2-oxoglutarate dehydrogenase, mitochondrial (kgd1) in Schizosaccharomyces pombe [O74378]

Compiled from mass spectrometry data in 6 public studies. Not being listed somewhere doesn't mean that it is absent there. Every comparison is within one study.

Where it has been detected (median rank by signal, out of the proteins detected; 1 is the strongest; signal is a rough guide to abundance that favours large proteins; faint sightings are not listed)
- cultured cells | rank 560 of 2400 (4 studies, 490 to 990)

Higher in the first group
- fission yeast p41-nmt1:slp1 cells grown in EMM | thiamine (4 h, slp1 repression) vs 0 h | 1.7-fold (n=4)
- fission yeast p41-nmt1:slp1 cells grown in EMM | thiamine (5 h, slp1 repression) vs 0 h | 1.8-fold (n=4)
- fission yeast p41-nmt1:slp1 cells grown in EMM | thiamine (6 h, slp1 repression) vs 0 h | 2-fold (n=4)
- Schizosaccharomyces pombe whole-cell lysates | phosphate-free medium for 8 h vs before starvation | 1.8-fold
- Schizosaccharomyces pombe whole-cell lysates | phosphate-free medium for 12 h vs before starvation | 2.2-fold
- Schizosaccharomyces pombe whole-cell lysates | phosphate-free medium for 24 h vs before starvation | 3.4-fold
- culture medium of Schizosaccharomyces pombe cells grown in defined synthetic medium for 12 h | phosphate starvation for 12 h vs phosphate-replete medium | 3.3-fold (n=3)